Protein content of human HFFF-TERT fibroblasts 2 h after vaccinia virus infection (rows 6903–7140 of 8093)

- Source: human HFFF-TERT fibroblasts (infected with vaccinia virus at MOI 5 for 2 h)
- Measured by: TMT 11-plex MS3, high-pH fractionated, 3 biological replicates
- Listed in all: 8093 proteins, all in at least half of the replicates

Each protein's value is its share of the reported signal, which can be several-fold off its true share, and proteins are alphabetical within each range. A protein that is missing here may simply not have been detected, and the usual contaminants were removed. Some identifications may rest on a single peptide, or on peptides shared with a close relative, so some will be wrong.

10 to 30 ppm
BET1; BOD1; BRPF3; CACFD1; CITED2; GPR161; METTL9; TENT4A; TTC19.

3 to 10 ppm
ACAD10; ACSL5; ACVR1B; ADAMTSL1; ADCY6; AFAP1L1; ALKBH4; ANKRD12; ANKS3.
ARSA; ATG4A; AVL9; BAZ2B; BCKDK; BCL9; BCOR; BDNF; BLTP1.
BTD; C1orf122; CABLES1; CBFA2T2; CDKN2AIPNL; CERS5; CFAP20; CHN1; CIAO3.
CKB; CLCN3; CLN5; CNKSR3; CNTROB; CORIN; CORO2B; COX20; DAPK2.
DCAF15; DCAF5; DDX60; DEF6; DENND1B; DEPDC7; DERL2; DGKD; DGUOK.
DNAJC15; DPAGT1; DUS1L; E4F1; EDIL3; EPHB3; ETS2; EVA1B; EXO1.
EXTL2; F8A1; FAM76B; FAM8A1; FBXL17; FBXO4; FITM2; FOSB; FOXC1.
GDE1; GDPD1; GEMIN8; GMEB2; GNB5; GSTM4; GZF1; HECW1; HMCN1.
HOXC10; HSF1; IFT25; IGSF8; IL18; INIP; INTS15; IRAK3; ISCA2.
JAGN1; KANSL2; KANSL3; KAT6A; KCTD17; KIF16B; KIF5C; LETMD1; LIMK1.
LRP12; LTO1; LYSMD1; MACIR; MAML1; MAP3K5; MBIP; MBTPS1; MCAT.
MDFIC; MED11; MELTF; MFSD6; MLX; MND1; MNT; MOB2; MRAS.
MTERF3; MTF2; MTHFR; MUS81; NAA80; NAALADL2; NAP1L5; NAT1; NDUFAF8.
NHSL2; NLRP10; NSUN4; NUDT16L1; NUS1; OFD1; OGFOD3; OGFRL1; OPG047 from Vaccinia virus.
OPG197 from Vaccinia virus; ORC6; PARL; PCDHGB5; PCGF5; PDE4B; PFKFB2; PHYKPL; PITPNM2.
PLEKHB2; PLPP1; POGK; POMT1; PPDPF; PPM1H; PPP1R14B; PPT2; PRMT7.
PRPF40B; PRRT3; PSMG4; PTER; PUS10; PYROXD1; RBBP8; RDH10; RELL1.
REXO1; RIC8B; RIN2; RNF150; RRAD; RTTN; RUSC1; RXRA; SAC3D1.
SAMD8; SCYL3; SDHAF2; SEMA3B; SENP7; SFT2D3; SGMS1; SH2B1; SIAH1.
SIDT2; SLC25A16; SLC30A6; SMIM12; SMIM20; SNX11; SREBF2; SRF; SSBP2.
SSX2IP; ST3GAL1; STARD3; SUPT7L; SYPL2; SYVN1; TCEA2; TEAD1; TFAP4.
TFR2; TM2D3; TMEM63B; TMEM65; TNIP2; TRIM11; TSTD2; TTC14; TTC7A.
TTC7B; TXNRD3; TYW1; TYW3; UBALD1; UBOX5; UBXN2B; USF1; USP12.
USP20; UTP23; VMA22; VPS13A; VWA5A; WDCP; WDFY2; WDR89; WEE1.
YAE1; ZBTB2; ZBTB20; ZBTB4; ZCCHC4; ZFPM2; ZNF106; ZNF428; ZNF48.
ZNF654; ZNF655; ZNF689; ZNF740.